== Mus musculus Heat shock protein 105 kDa (Hsph1) (entries 1 to 280 of 561) ==

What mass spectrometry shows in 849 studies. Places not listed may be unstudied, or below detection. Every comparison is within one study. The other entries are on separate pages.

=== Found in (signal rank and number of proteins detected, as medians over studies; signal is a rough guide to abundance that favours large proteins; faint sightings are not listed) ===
ML-1 cells [no. 56 of 7000 (1 study)]
E0771 cells [no. 60 of 6000 (1 study)]
embryo head [no. 82 of 7400 (1 study)]
B16-F10 cells [no. 91 of 7400 (1 study)]
germinal vesicle oocytes [no. 68 of 3800 (2 studies, 67 to 70)]
late 1-cell embryo [no. 83 of 5200 (2 studies, 70 to 96)]
late 2-cell embryo [no. 86 of 5200 (2 studies, 74 to 99)]
lung adenocarcinoma cells [no. 94 of 5500 (1 study)]
MII oocytes [no. 84 of 3800 (4 studies, 74 to 100)]
B16 cells [no. 110 of 5600 (1 study)]
full-grown oocytes [no. 89 of 3200 (2 studies, 59 to 120)]
embryo [no. 120 of 5400 (2 studies, 110 to 140)]
LLC cells [no. 130 of 5500 (1 study)]
morula [no. 86 of 2400 (4 studies, 53 to 250)]
Pfa1 cells [no. 110 of 4100 (1 study)]
mini-oocytes [no. 140 of 6000 (1 study)]
MPC3 cells [no. 93 of 2500 (1 study)]
oocytes [no. 83 of 2000 (8 studies, middle half 47 to 160)]
metaphase II oocytes [no. 75 of 1600 (1 study)]
1-cell embryo [no. 84 of 2000 (2 studies, 81 to 86)]
8-cell embryo [no. 82 of 1900 (4 studies, 57 to 89)]
cardiac endothelial cells [no. 87 of 2100 (1 study)]
4-cell embryo [no. 84 of 1700 (4 studies, 52 to 97)]
cortical neurons (Mus musculus with West Nile virus) [no. 140 of 4800 (1 study)]
blood progenitor cells [no. 190 of 8300 (1 study)]
2-cell embryo [no. 91 of 1800 (2 studies, 90 to 92)]
neocortex [no. 160 of 5100 (1 study)]
ventral tegmental area [no. 120 of 3200 (1 study)]
lung fibroblasts [no. 180 of 7100 (1 study)]
TtT/GF cells [no. 98 of 2000 (1 study)]
anterior presomitic mesoderm [no. 200 of 7500 (1 study)]
head [no. 170 of 5800 (1 study)]
somites [no. 200 of 7500 (1 study)]
posterior presomitic mesoderm [no. 200 of 7400 (1 study)]
KPK cells [no. 140 of 3700 (1 study)]
Pfa1 embryonic fibroblasts [no. 100 of 1900 (1 study)]
prefrontal cortex [no. 180 of 5600 (4 studies, 84 to 210)]
CLU177 cells [no. 150 of 4100 (1 study)]
blastocyst [no. 160 of 4200 (5 studies, 110 to 480)]
cultured hippocampal neurons [no. 180 of 4400 (1 study)]
reticulocytes [no. 120 of 2000 (1 study)]
muscle satellite cells [no. 150 of 2700 (1 study)]
preCFU-E bone marrow progenitors [no. 200 of 4400 (1 study)]
NCU10K cells [no. 180 of 3600 (1 study)]
retinal progenitor cells [no. 210 of 4700 (1 study)]
thalamus [no. 220 of 5200 (2 studies, 160 to 290)]
neuroblastoma tumor [no. 290 of 8200 (2 studies, 280 to 290)]
kidney medullary cells [no. 210 of 4200 (1 study)]
activated CD4+ T cells [no. 220 of 4600 (2 studies, 220 to 230)]
forebrain [no. 230 of 4700 (2 studies, 210 to 250)]
Neuro-2a cells [no. 250 of 5200 (4 studies, 120 to 390)]
NSC-34 cells [no. 300 of 6300 (1 study)]
fibroblasts [no. 300 of 6400 (2 studies, 170 to 430)]
activated B cells [no. 330 of 7800 (2 studies, 280 to 390)]
Th2 cells [no. 320 of 7200 (2 studies, 170 to 470)]
cortico-hippocampal neurons [no. 240 of 3800 (1 study)]
NIH-3T3 cells [no. 250 of 4300 (9 studies, middle half 180 to 360)]
cancer-associated fibroblasts [no. 290 of 5500 (1 study)]
MutuDC cells [no. 330 of 6400 (1 study)]
cytotoxic T cells [no. 340 of 6600 (5 studies, 290 to 390)]
KP-1 cells [no. 250 of 3600 (1 study)]
cerebral cortex [no. 290 of 4400 (16 studies, middle half 220 to 420)]
pulmonary artery smooth muscle cells [no. 210 of 2200 (1 study)]
mIMCD-3 cells [no. 320 of 5100 (2 studies, 310 to 330)]
olfactory bulb [no. 280 of 3600 (3 studies, 200 to 830)]
lymph node T cells [no. 380 of 7000 (1 study)]
striatum [no. 320 of 4700 (11 studies, middle half 250 to 390)]
Ba/F3 cells [no. 320 of 4900 (3 studies, 280 to 400)]
LM3 cells [no. 360 of 5800 (1 study)]
mixed forebrain culture [no. 280 of 3300 (1 study)]
primary neurons [no. 350 of 5000 (2 studies, 260 to 440)]
BMA3.1A7 cells [no. 360 of 5500 (1 study)]
cortical projection neurons [no. 190 of 1400 (1 study)]
embryonic stem cells [no. 350 of 4900 (26 studies, middle half 220 to 510)]
spleen T cells [no. 290 of 3300 (1 study)]
iKras PDAC cells [no. 360 of 5100 (1 study)]
hippocampus [no. 320 of 4100 (47 studies, middle half 230 to 540)]
corpus callosum [no. 360 of 5100 (2 studies, 250 to 480)]
brain [no. 340 of 4400 (48 studies, middle half 230 to 530)]
calvarial osteoblasts [no. 360 of 4800 (1 study)]
tenocytes [no. 420 of 6200 (1 study)]
lung tumor-derived cells [no. 220 of 1800 (1 study)]
cortex [no. 270 of 2500 (5 studies, 210 to 500)]
diaphragm [no. 420 of 6100 (1 study)]
spinal cord stem cell cultures [no. 380 of 4900 (1 study)]
cortical neurons [no. 380 of 4900 (9 studies, middle half 220 to 540)]
preMegE bone marrow progenitors [no. 360 of 4200 (1 study)]
Hoxb8 progenitor cells [no. 380 of 4800 (1 study)]
oocytes and preimplantation embryos [no. 280 of 2600 (1 study)]
MEF cells [no. 400 of 5100 (1 study)]
immortalized macrophages [no. 330 of 3400 (2 studies, 320 to 350)]
medial prefrontal cortex [no. 280 of 2400 (1 study)]
nucleus accumbens [no. 250 of 1700 (4 studies, 190 to 290)]
activated splenocytes [no. 430 of 5000 (1 study)]
spinal cord neural stem cells [no. 440 of 5400 (1 study)]
colon epithelial cells [no. 460 of 5800 (4 studies, 180 to 1500)]
RAW264.7 cells (Mus musculus with Streptococcus suis) [no. 330 of 2800 (1 study)]
cortical cultures (Mus musculus with Human alphaherpesvirus 1) [no. 390 of 4100 (1 study)]
gastruloids [no. 440 of 5000 (1 study)]
N9 microglia [no. 500 of 6300 (1 study)]
peripheral nerve [no. 340 of 2900 (1 study)]
pancreatic cancer organoids [no. 450 of 5100 (1 study)]
suprachiasmatic nucleus [no. 250 of 1500 (1 study)]
embryonic fibroblasts [no. 450 of 4800 (26 studies, middle half 300 to 740)]
motor cortex [no. 300 of 2100 (1 study)]
liver sinusoidal endothelial cells [no. 530 of 6500 (1 study)]
RAW264.7 cells [no. 460 of 4900 (5 studies, 160 to 660)]
3T3-L1 adipocytes [no. 370 of 3000 (1 study)]
neural progenitor cells [no. 340 of 2400 (3 studies, 340 to 440)]
RIL-175 cells [no. 300 of 1900 (1 study)]
midbrain [no. 500 of 5100 (1 study)]
B cells [no. 540 of 6000 (3 studies, 450 to 930)]
spermatogonia [no. 540 of 5900 (2 studies, 270 to 820)]
dentate gyrus [no. 430 of 3800 (2 studies, 380 to 490)]
MH22a cells [no. 560 of 6300 (1 study)]
spleen [no. 560 of 6300 (12 studies, middle half 400 to 1100)]
medial forebrain bundle [no. 280 of 1500 (1 study)]
thymus [no. 640 of 7800 (3 studies, 320 to 1000)]
naive CD8+ T cells [no. 500 of 4700 (2 studies, 440 to 560)]
caudate putamen [no. 280 of 1500 (1 study)]
cortical cultures [no. 380 of 2700 (2 studies, 380 to 390)]
peritoneal mast cells [no. 510 of 4700 (1 study)]
spinal cord [no. 430 of 3300 (6 studies, 390 to 740)]
induced regulatory T cells [no. 460 of 3800 (1 study)]
pluripotent stem cells [no. 620 of 7000 (1 study)]
neural stem cells [no. 480 of 4000 (3 studies, 260 to 810)]
frontal cortex [no. 490 of 4200 (3 studies, 400 to 710)]
hippocampal slice culture [no. 320 of 1800 (1 study)]
BV-2 cells [no. 600 of 6000 (5 studies, 470 to 730)]
primary myoblasts [no. 550 of 5000 (2 studies, 450 to 650)]
bone marrow inflammatory monocytes [no. 630 of 6700 (1 study)]
lung tumor [no. 560 of 5000 (2 studies, 490 to 630)]
CD8+ T cells [no. 640 of 6500 (15 studies, middle half 280 to 820)]
hypothalamus [no. 500 of 3900 (9 studies, middle half 450 to 710)]
spleen B cells [no. 610 of 5900 (2 studies, 600 to 620)]
hippocampal neurons [no. 680 of 7300 (2 studies, 580 to 790)]
Y1 cells [no. 470 of 3400 (1 study)]
C2C12 cells [no. 680 of 7200 (1 study)]
ventral mesencephalon [no. 310 of 1500 (1 study)]
thoracic aorta [no. 740 of 7900 (1 study)]
granulosa cells [no. 470 of 3200 (1 study)]
bEnd.3 cells [no. 620 of 5300 (2 studies, 550 to 690)]
bone marrow pro/pre-B cells [no. 550 of 4200 (1 study)]
CGR8 cells [no. 660 of 6000 (1 study)]
C2C12 myoblasts [no. 350 of 1700 (1 study)]
tail tendon [no. 420 of 2300 (1 study)]
dorsal root ganglion [no. 770 of 7900 (3 studies, 200 to 1100)]
brainstem [no. 620 of 5000 (2 studies, 490 to 760)]
CD4+ T cells [no. 700 of 6100 (9 studies, middle half 530 to 1200)]
brain interstitial fluid [no. 200 of 510 (1 study)]
lens [no. 500 of 3100 (2 studies, 490 to 500)]
IMG microglial cells [no. 790 of 7700 (2 studies, 770 to 810)]
dendritic cells [no. 210 of 560 (1 study)]
J774A.1 cells (Mus musculus with Mycobacterium smegmatis) [no. 190 of 430 (1 study)]
pericytes [no. 650 of 5000 (1 study)]
forebrain excitatory neurons [no. 630 of 4700 (1 study)]
embryonic cerebral cortex [no. 740 of 6200 (2 studies, 660 to 810)]
astrocytes [no. 780 of 6800 (2 studies, 570 to 990)]
AML12 cells [no. 620 of 4100 (3 studies, 480 to 770)]
naive CD4+ T cells [no. 570 of 3500 (4 studies, 250 to 670)]
J774A.1 cells [no. 560 of 3200 (2 studies, 210 to 900)]
lineage-negative bone marrow cells [no. 630 of 4000 (1 study)]
T cells [no. 710 of 5100 (4 studies, 290 to 850)]
peritoneal exudate cells [no. 690 of 4700 (1 study)]
sciatic nerve [no. 740 of 5500 (6 studies, 230 to 1100)]
proximal colon [no. 780 of 5900 (1 study)]
pancreatic beta cells [no. 530 of 2700 (2 studies, 510 to 540)]
pancreatic islets [no. 770 of 5700 (6 studies, 390 to 1100)]
Hoxb8-FL cells [no. 520 of 2600 (1 study)]
MIN6 cells [no. 770 of 5600 (2 studies, 430 to 1100)]
large intestine [no. 890 of 7300 (1 study)]
ileum [no. 630 of 3600 (2 studies, 610 to 650)]
ovary [no. 880 of 6900 (2 studies, 580 to 1200)]
colon (Mus musculus with Citrobacter rodentium) [no. 740 of 4700 (1 study)]
small cell lung cancer cells [no. 830 of 5700 (1 study)]
distal colon [no. 850 of 6000 (1 study)]
intestinal organoids [no. 750 of 4600 (3 studies, 520 to 870)]
skin fibroblasts [no. 830 of 5400 (1 study)]
LSK hematopoietic stem and progenitor cells [no. 450 of 1500 (1 study)]
cortical astrocytes [no. 710 of 3900 (2 studies)]
colon epithelium (Mus musculus with Citrobacter rodentium) [no. 920 of 6300 (1 study)]
kidney [no. 800 of 4800 (28 studies, middle half 570 to 1200)]
γδT17 cells [no. 910 of 6100 (1 study)]
T-cell blasts [no. 750 of 4100 (1 study)]
hippocampal CA pyramidal cell layer [no. 720 of 3800 (1 study)]
Hepa 1-6 cells [no. 950 of 6100 (2 studies, 340 to 1600)]
intestine [no. 1100 of 7600 (3 studies, 460 to 2500)]
colon crypt stem cells [no. 480 of 1600 (1 study)]
natural killer cells [no. 830 of 4600 (2 studies, 610 to 1000)]
AML cells [no. 940 of 5600 (1 study)]
small intestine epithelium [no. 820 of 4200 (2 studies, 780 to 860)]
hematopoietic progenitor cells [no. 1000 of 6600 (1 study)]
lymph node fibroblastic reticular cells [no. 670 of 2800 (1 study)]
pancreatic cancer cells [no. 1100 of 7100 (1 study)]
splenic CD4+ T cells [no. 540 of 1700 (1 study)]
rectus femoris muscle [no. 680 of 2700 (1 study)]
GT1-7 cells [no. 800 of 3700 (1 study)]
left atrium [no. 960 of 5300 (2 studies, 650 to 1300)]
cecum [no. 860 of 4200 (1 study)]
pancreatic epithelial cells [no. 980 of 5400 (1 study)]
aortic root [no. 660 of 2400 (1 study)]
right ventricle [no. 940 of 4900 (3 studies, 730 to 1600)]
hepatoma cells [no. 1200 of 8600 (1 study)]
right atrium [no. 1000 of 5500 (2 studies, 700 to 1300)]
Paneth cells [no. 920 of 4600 (1 study)]
spermatocytes [no. 1100 of 7000 (1 study)]
activated T cells [no. 650 of 2300 (1 study)]
podocytes [no. 1000 of 5500 (2 studies, 450 to 1600)]
immortalized bone marrow-derived macrophages [no. 930 of 4400 (5 studies, 230 to 1100)]
glomeruli [no. 1400 of 9700 (1 study)]
abscess interface (Mus musculus with Staphylococcus aureus) [no. 670 of 2200 (1 study)]
pre-B cells [no. 780 of 3000 (2 studies, 570 to 990)]
intestinal crypts [no. 870 of 3800 (2 studies, 690 to 1100)]
leukemia stem cells [no. 1100 of 6100 (2 studies, 920 to 1300)]
alveolar macrophages [no. 900 of 4000 (1 study)]
heart left ventricle [no. 920 of 4200 (5 studies, 440 to 1700)]
cardiomyocytes [no. 1100 of 5800 (2 studies, 440 to 1700)]
stomach [no. 1300 of 7700 (3 studies, 1000 to 2000)]
femur [no. 1100 of 6200 (1 study)]
C2C12 myotubes [no. 900 of 3700 (4 studies, 770 to 1300)]
kidney tubules [no. 1200 of 6100 (2 studies, 1100 to 1200)]
inhibitory forebrain neurons [no. 910 of 3800 (1 study)]
Paneth cells (Mus musculus with Salmonella enterica) [no. 1000 of 4600 (1 study)]
cerebellum [no. 920 of 3600 (11 studies, middle half 770 to 1100)]
bone marrow [no. 1000 of 4400 (4 studies, 800 to 1600)]
mammary tumor cells [no. 810 of 2800 (2 studies, 200 to 1400)]
kidney abscess (Mus musculus with Staphylococcus aureus) [no. 710 of 2100 (1 study)]
pelvis [no. 1200 of 6100 (1 study)]
bone marrow monocytes [no. 1000 of 4100 (1 study)]
muscle [no. 930 of 3500 (2 studies, 440 to 1400)]
neural retina [no. 1200 of 6200 (2 studies, 1000 to 1400)]
kidney glomerulus [no. 1500 of 8800 (1 study)]
small intestine [no. 1200 of 6000 (2 studies, 930 to 1500)]
forearm bone [no. 1300 of 6400 (1 study)]
Th17 cells [no. 1100 of 4600 (2 studies, 450 to 1700)]
superior mesenteric artery [no. 790 of 2400 (1 study)]
cone photoreceptors [no. 540 of 1100 (1 study)]
pancreas [no. 1300 of 7000 (3 studies, 520 to 1600)]
aorta [no. 960 of 3600 (5 studies, 710 to 1400)]
preosteoclasts [no. 1200 of 5600 (1 study)]
brain endothelial cells [no. 1100 of 4900 (4 studies, 820 to 1300)]
reprogrammed hepatocytes [no. 1000 of 3800 (1 study)]
left ventricle [no. 1100 of 4900 (4 studies, 640 to 2000)]
mast cells [no. 1300 of 6600 (1 study)]
colonic mucus [no. 640 of 1500 (1 study)]
Purkinje cells [no. 840 of 2600 (1 study)]
circle of Willis [no. 1000 of 4000 (1 study)]
dentate gyrus granule cell layer [no. 1000 of 3700 (1 study)]
colon absorptive progenitor cells [no. 670 of 1600 (1 study)]
liver [no. 1200 of 4800 (86 studies, middle half 750 to 1500)]
colon [no. 980 of 3400 (11 studies, middle half 860 to 1200)]
back skin [no. 1000 of 3600 (1 study)]
blood plasma [no. 830 of 2400 (1 study)]
glomerular endothelial cells [no. 1100 of 4000 (1 study)]
muscle stem cells [no. 1300 of 5900 (2 studies, 520 to 2100)]
cochlea [no. 620 of 1300 (1 study)]
blood basophils [no. 1100 of 3700 (1 study)]
fetal liver HSPCs [no. 1100 of 3800 (1 study)]
spinal cord macrophages [no. 1600 of 8400 (1 study)]
bone marrow-derived macrophages [no. 1300 of 5100 (11 studies, middle half 630 to 1400)]
testis [no. 1500 of 6600 (6 studies, 620 to 4000)]
cardiac outflow tract [no. 1400 of 6200 (1 study)]
liver endothelial cells [no. 1200 of 4100 (1 study)]
ileum (Mus musculus with Schistosoma mansoni) [no. 610 of 1100 (1 study)]
hippocampal graft (Homo sapiens with Mus musculus) [no. 1600 of 7600 (1 study)]
glomerulus [no. 1400 of 5100 (4 studies, 910 to 2000)]
jejunum [no. 1400 of 5400 (3 studies, 740 to 3400)]
Hoxb8-derived neutrophils [no. 1200 of 3900 (1 study)]
Hoxb8-derived macrophages [no. 1400 of 5100 (2 studies, 1100 to 1700)]
hepatocellular carcinoma tumor [no. 640 of 1100 (1 study)]
calvaria [no. 1300 of 4600 (1 study)]
cultured microglia [no. 1700 of 7000 (1 study)]
macrophages [no. 1500 of 5500 (2 studies)]
hepatocytes [no. 1300 of 3900 (5 studies, 680 to 2500)]
marginal zone B cells [no. 1400 of 4900 (1 study)]
splenic marginal zone B cells [no. 1400 of 4900 (1 study)]
lung [no. 1600 of 5700 (18 studies, middle half 870 to 1900)]
retina [no. 1400 of 4400 (13 studies, middle half 830 to 1500)]
gastrocnemius muscle [no. 1200 of 3400 (5 studies, 1000 to 2000)]
heart infarct border zone [no. 1100 of 2900 (1 study)]